**CG1633 – CG1633 in Drosophila melanogaster [F6J6B9]**

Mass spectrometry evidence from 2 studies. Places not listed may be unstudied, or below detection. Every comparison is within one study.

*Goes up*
indirect flight muscles of adult Drosophila melanogaster; salm knockdown vs wild type: 1.9x (n=2)

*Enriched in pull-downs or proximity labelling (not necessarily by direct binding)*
streptavidin pull-downs of biotinylated proteins from Drosophila S2 cells; dSTING-MiniTurbo pull-down vs EGFP control: 2.2x (n=6)

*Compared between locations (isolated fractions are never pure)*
Drosophila melanogaster; jump muscle vs flight muscle: 1.3x higher (n=2)